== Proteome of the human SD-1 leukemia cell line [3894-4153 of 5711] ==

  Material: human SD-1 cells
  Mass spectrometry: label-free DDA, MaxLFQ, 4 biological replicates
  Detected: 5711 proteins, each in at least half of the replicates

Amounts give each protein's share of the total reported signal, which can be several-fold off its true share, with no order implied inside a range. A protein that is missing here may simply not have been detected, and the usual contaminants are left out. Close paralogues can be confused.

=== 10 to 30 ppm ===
  Activator of basal transcription 1 (ABT1)
  Medium-chain acyl-CoA ligase ACSF2, mitochondrial (ACSF2)
  Disintegrin and metalloproteinase domain-containing protein 8 (ADAM8)
  2-aminoethanethiol dioxygenase (ADO)
  Arf-GAP with GTPase, ANK repeat and PH domain-containing protein 2 (AGAP2)
  AMP deaminase 3 (AMPD3)
  Anaphase-promoting complex subunit 4 (ANAPC4)
  tRNA endonuclease ANKZF1 (ANKZF1)
  Armadillo repeat-containing protein 10 (ARMC10)
  Histone chaperone ASF1A (ASF1A)
  Argininosuccinate lyase (ASL)
  Cyclic AMP-dependent transcription factor ATF-2 (ATF2)
  ATP synthase mitochondrial F1 complex assembly factor 1 (ATPAF1)
  Aurora kinase A (AURKA)
  Beta-1,4-galactosyltransferase 1 (B4GALT1)
  BLOC-1-related complex subunit 6 (BORCS6)
  BLOC-1-related complex subunit 7 (BORCS7)
  BRCA1-associated protein (BRAP)
  BRO1 domain-containing protein BROX (BROX)
  Peregrin (BRPF1)
  Mitotic checkpoint serine/threonine-protein kinase BUB1 (BUB1)
  Protein C10 (C12orf57)
  Voltage-dependent calcium channel subunit alpha-2/delta-1 (CACNA2D1)
  E3 ubiquitin-protein ligase Hakai (CBLL1)
  CD151 antigen (CD151)
  Codanin-1 (CDAN1)
  Sororin (CDCA5)
  Threonylcarbamoyladenosine tRNA methylthiotransferase (CDKAL1)
  Centrosomal protein of 55 kDa (CEP55)
  Centrosomal protein of 57 kDa (CEP57)
  Centrosomal protein of 85 kDa (CEP85)
  Choline/ethanolaminephosphotransferase 1 (CEPT1)
  Centrin-2 (CETN2)
  Serine/threonine-protein kinase Chk2 (CHEK2)
  Charged multivesicular body protein 1b (CHMP1B)
  Cyclin-dependent kinases regulatory subunit 2 (CKS2)
  Dual specificity protein kinase CLK3 (CLK3)
  N-acylneuraminate cytidylyltransferase (CMAS)
  CCR4-NOT transcription complex subunit 7 (CNOT7)
  Conserved oligomeric Golgi complex subunit 3 (COG3)
  Conserved oligomeric Golgi complex subunit 6 (COG6)
  Conserved oligomeric Golgi complex subunit 7 (COG7)
  COMM domain-containing protein 10 (COMMD10)
  COMM domain-containing protein 5 (COMMD5)
  Ubiquinone biosynthesis monooxygenase COQ6, mitochondrial (COQ6)
  Cysteine-rich protein 1 (CRIP1)
  Quinone oxidoreductase-like protein 1 (CRYZL1)
  CTP synthase 2 (CTPS2)
  Protein CUSTOS (CUSTOS)
  Copper homeostasis protein cutC homolog (CUTC)
  Dynactin subunit 6 (DCTN6)
  DET1- and DDB1-associated protein 1 (DDA1)
  DENN domain-containing protein 4C (DENND4C)
  DnaJ homolog subfamily C member 21 (DNAJC21)
  Ribonuclease 3 (DROSHA)
  eIF-2-alpha kinase GCN2 (EIF2AK4)
  RNA polymerase II elongation factor ELL (ELL)
  DNA excision repair protein ERCC-1 (ERCC1)
  General transcription and DNA repair factor IIH helicase/translocase subunit XPB (ERCC3)
  DNA repair endonuclease XPF (ERCC4)
  3'-5' exoribonuclease 1 (ERI1)
  Protein C-ets-1 (ETS1)
  Exocyst complex component 6 (EXOC6)
  40-kDa huntingtin-associated protein (F8A1)
  Acyl-CoA (8-3)-desaturase (FADS1)
  Phenylalanine--tRNA ligase, mitochondrial (FARS2)
  F-box only protein 30 (FBXO30)
  F-box only protein 6 (FBXO6)
  F-box only protein 7 (FBXO7)
  FYVE, RhoGEF and PH domain-containing protein 2 (FGD2)
  FGFR1 oncogene partner 2 (FGFR1OP2)
  Formin-binding protein 4 (FNBP4)
  Protein furry homolog (FRY)
  tRNA (cytidine(32)/guanosine(34)-2'-O)-methyltransferase (FTSJ1)
  Guanidinoacetate N-methyltransferase (GAMT)
  Growth hormone-inducible transmembrane protein (GHITM)
  mRNA export factor GLE1 (GLE1)
  Guanine nucleotide-binding protein subunit beta-like protein 1 (GNB1L)
  Golgin subfamily A member 5 (GOLGA5)
  Protein GOLM2 (GOLM2)
  GPALPP motifs-containing protein 1 (GPALPP1)
  G-protein coupled receptor 183 (GPR183)
  Phospholipid hydroperoxide glutathione peroxidase GPX4 (GPX4)
  5'-deoxynucleotidase HDDC2 (HDDC2)
  Guanosine-3',5'-bis(diphosphate) 3'-pyrophosphohydrolase MESH1 (HDDC3)
  E3 ubiquitin-protein ligase HECTD3 (HECTD3)
  Heat shock 70 kDa protein 13 (HSPA13)
  Interferon-induced protein with tetratricopeptide repeats 3 (IFIT3)
  Intraflagellar transport protein 27 homolog (IFT27)
  Insulin-like growth factor-binding protein 2 (IGFBP2)
  Integrator complex subunit 12 (INTS12)
  Integrator complex subunit 2 (INTS2)
  Integrin alpha-V (ITGAV)
  Integrin beta-1 (ITGB1)
  Integrin beta-1-binding protein 1 (ITGB1BP1)
  Inositol-tetrakisphosphate 1-kinase (ITPK1)
  Transcription factor JunB (JUNB)
  E3 ubiquitin-protein ligase KCMF1 (KCMF1)
  Lysine-specific demethylase 4B (KDM4B)
  Uncharacterized protein KIAA2013 (KIAA2013)
  Histone-lysine N-methyltransferase 2A (KMT2A)
  Lysosomal acid lipase/cholesteryl ester hydrolase (LIPA)
  Protein LLP homolog (LLPH)
  Leucine-rich repeat-containing protein 41 (LRRC41)
  Mitochondrial assembly of ribosomal large subunit protein 1 (MALSU1)
  Mitogen-activated protein kinase kinase kinase 20 (MAP3K20)
  Mitogen-activated protein kinase kinase kinase kinase 2 (MAP4K2)
  MAP/microtubule affinity-regulating kinase 3 (MARK3)
  Malonyl-CoA-acyl carrier protein transacylase, mitochondrial (MCAT)
  Multiple coagulation factor deficiency protein 2 (MCFD2)
  Methyl-CpG-binding protein 2 (MECP2)
  Mediator of RNA polymerase II transcription subunit 15 (MED15)
  Mediator of RNA polymerase II transcription subunit 17 (MED17)
  Mediator of RNA polymerase II transcription subunit 4 (MED4)
  Major facilitator superfamily domain-containing protein 10 (MFSD10)
  Alpha-1,3-mannosyl-glycoprotein 2-beta-N-acetylglucosaminyltransferase (MGAT1)
  Mitotic deacetylase-associated SANT domain protein (MIDEAS)
  Muskelin (MKLN1)
  E3 ubiquitin-protein ligase makorin-2 (MKRN2)
  CDK-activating kinase assembly factor MAT1 (MNAT1)
  Myelin protein zero-like protein 1 (MPZL1)
  Large ribosomal subunit protein bL32m (MRPL32)
  NADH-ubiquinone oxidoreductase chain 5 (MT-ND5)
  Metal-response element-binding transcription factor 2 (MTF2)
  Methionine synthase (MTR)
  Methionine synthase reductase (MTRR)
  Nucleus accumbens-associated protein 1 (NACC1)
  SH2/SH3 adapter protein NCK1 (NCK1)
  Nuclear receptor coactivator 7 (NCOA7)
  NADH dehydrogenase [ubiquinone] 1 alpha subcomplex subunit 3 (NDUFA3)
  NADH dehydrogenase [ubiquinone] 1 beta subcomplex subunit 8, mitochondrial (NDUFB8)
  Negative elongation factor E (NELFE)
  NF-kappa-B inhibitor beta (NFKBIB)
  Nuclear receptor 2C2-associated protein (NR2C2AP)
  Nuclear receptor-binding factor 2 (NRBF2)
  Nucleobindin-2 (NUCB2)
  ORC ubiquitin ligase 1 (OBI1)
  Optineurin (OPTN)
  Oxidoreductase-like domain-containing protein 1 (OXLD1)
  Phosphoprotein associated with glycosphingolipid-enriched microdomains 1 (PAG1)
  Polyadenylate-binding protein-interacting protein 2 (PAIP2)
  Paladin (PALD1)
  PAN2-PAN3 deadenylation complex subunit PAN3 (PAN3)
  PAX3- and PAX7-binding protein 1 (PAXBP1)
  Pericentrin (PCNT)
  Histone lysine demethylase PHF8 (PHF8)
  Phosphorylase b kinase regulatory subunit beta (PHKB)
  E3 SUMO-protein ligase PIAS1 (PIAS1)
  Procollagen-lysine,2-oxoglutarate 5-dioxygenase 1 (PLOD1)
  Polyamine-modulated factor 1 (PMF1)
  DNA polymerase beta (POLB)
  DNA-directed RNA polymerase II subunit RPB4 (POLR2D)
  DNA-directed RNA polymerases I, II, and III subunit RPABC5 (POLR2L)
  DNA-directed RNA polymerase III subunit RPC3 (POLR3C)
  Paraoxonase (PON2)
  Liprin-alpha-3 (PPFIA3)
  Protein phosphatase 1F (PPM1F)
  Serine/threonine-protein phosphatase 2B catalytic subunit beta isoform (PPP3CB)
  Prolyl endopeptidase-like (PREPL)
  Mitochondrial ribonuclease P catalytic subunit (PRORP)
  Phosphoribosyl pyrophosphate synthase-associated protein 1 (PRPSAP1)
  Inactive tyrosine-protein kinase 7 (PTK7)
  Sulfhydryl oxidase 2 (QSOX2)
  Ras-related protein Rab-4A (RAB4A)
  Rab9 effector protein with kelch motifs (RABEPK)
  RalA-binding protein 1 (RALBP1)
  Ran guanine nucleotide release factor (RANGRF)
  Regulator of G-protein signaling 14 (RGS14)
  Regulator of G-protein signaling 19 (RGS19)
  GTP-binding protein Rheb (RHEB)
  Mitochondrial Rho GTPase 1 (RHOT1)
  Antiviral innate immune response receptor RIG-I (RIGI)
  RILP-like protein 2 (RILPL2)
  RAB7A-interacting MON1-CCZ1 complex subunit 1 (RIMOC1)
  Receptor-interacting serine/threonine-protein kinase 1 (RIPK1)
  Protein XRP2 (RP2)
  Ribosome production factor 1 (RPF1)
  Ribosomal protein uL24-like (RPL26L1)
  Ribonuclease P protein subunit p38 (RPP38)
  Ribonuclease P protein subunit p40 (RPP40)
  Active regulator of SIRT1 (RPS19BP1)
  Mitochondrial mRNA pseudouridine synthase RPUSD3 (RPUSD3)
  Ras-related protein R-Ras (RRAS)
  Ras-related protein R-Ras2 (RRAS2)
  Ribonucleoside-diphosphate reductase subunit M2 B (RRM2B)
  Probable ribosome biogenesis protein RLP24 (RSL24D1)
  Arginine/serine-rich coiled-coil protein 2 (RSRC2)
  Sarcoma antigen 1 (SAGE1)
  Sterile alpha motif domain-containing protein 1 (SAMD1)
  Sec1 family domain-containing protein 2 (SCFD2)
  Splicing regulator SDE2 (SDE2)
  Stromal cell-derived factor 2 (SDF2)
  Serpin B10 (SERPINB10)
  Histone-lysine N-methyltransferase SETD1A (SETD1A)
  Sphingosine-1-phosphate phosphatase 1 (SGPP1)
  SH3KBP1-binding protein 1 (SHKBP1)
  Signal-induced proliferation-associated 1-like protein 1 (SIPA1L1)
  SLAIN motif-containing protein 2 (SLAIN2)
  SLAM family member 7 (SLAMF7)
  Solute carrier family 12 member 2 (SLC12A2)
  Long-chain fatty acid transport protein 4 (SLC27A4)
  Acetyl-coenzyme A transporter 1 (SLC33A1)
  Sodium-coupled neutral amino acid symporter 2 (SLC38A2)
  Zinc transporter ZIP11 (SLC39A11)
  Zinc transporter SLC39A7 (SLC39A7)
  High affinity cationic amino acid transporter 1 (SLC7A1)
  Sarcolemmal membrane-associated protein (SLMAP)
  Mothers against decapentaplegic homolog 2 (SMAD2)
  SWI/SNF-related matrix-associated actin-dependent regulator of chromatin subfamily A-like protein 1 (SMARCAL1)
  Nonsense-mediated mRNA decay factor SMG7 (SMG7)
  Transcription factor Sp1 (SP1)
  Spastin (SPAST)
  Spermatogenesis-associated serine-rich protein 2 (SPATS2)
  SRSF protein kinase 2 (SRPK2)
  Sulfiredoxin-1 (SRXN1)
  Microtubule nucleation factor SSNA1 (SSNA1)
  Signal transducing adapter molecule 2 (STAM2)
  Serine/threonine-protein kinase 11-interacting protein (STK11IP)
  SUN domain-containing protein 1 (SUN1)
  E3 ubiquitin-protein ligase synoviolin (SYVN1)
  Transcription initiation factor TFIID subunit 5 (TAF5)
  Transcription initiation factor TFIID subunit 9 (TAF9)
  Phosphatidate cytidylyltransferase, mitochondrial (TAMM41)
  Transcription factor 20 (TCF20)
  Transcription factor 4 (TCF4)
  Tyrosyl-DNA phosphodiesterase 2 (TDP2)
  Mitochondrial import inner membrane translocase subunit Tim10 B (TIMM10B)
  Mitochondrial import inner membrane translocase subunit Tim17-B (TIMM17B)
  Mitochondrial import inner membrane translocase subunit Tim23 (TIMM23/TIMM23B)
  Bax inhibitor 1 (TMBIM6)
  Transmembrane protein 209 (TMEM209)
  Tropomodulin-1 (TMOD1)
  Transmembrane and ubiquitin-like domain-containing protein 1 (TMUB1)
  Torsin-1A (TOR1A)
  Torsin-1B (TOR1B)
  Trafficking protein particle complex subunit 4 (TRAPPC4)
  Tripartite motif-containing protein 5 (TRIM5)
  tRNA:m(4)X modification enzyme TRM13 homolog (TRMT13)
  Pseudouridylate synthase TRUB2, mitochondrial (TRUB2)
  TELO2-interacting protein 2 (TTI2)
  Ubiquitin-conjugating enzyme E2 A (UBE2A)
  Ubiquitin-conjugating enzyme E2 G2 (UBE2G2)
  Ufm1-specific protease 2 (UFSP2)
  Uracil-DNA glycosylase (UNG)
  Ubiquitin carboxyl-terminal hydrolase 22 (USP22)
  Ubiquitin carboxyl-terminal hydrolase 34 (USP34)
  Vesicle-associated membrane protein 7 (VAMP7)
  Vitamin K epoxide reductase complex subunit 1 (VKORC1)
  Vitamin K epoxide reductase complex subunit 1-like protein 1 (VKORC1L1)
  Vacuolar protein sorting-associated protein 37B (VPS37B)
  Serine/threonine-protein kinase VRK2 (VRK2)
  WW domain-binding protein 2 (WBP2)
  Protein YIPF5 (YIPF5)
  YTH domain-containing family protein 1 (YTHDF1)
  Zinc finger and BTB domain-containing protein 7A (ZBTB7A)
  AN1-type zinc finger protein 1 (ZFAND1)
  mRNA decay activator protein ZFP36L2 (ZFP36L2)
  E3 ubiquitin-protein ligase ZFP91 (ZFP91)
  Zinc finger protein 428 (ZNF428)
  Zinc finger protein 787 (ZNF787)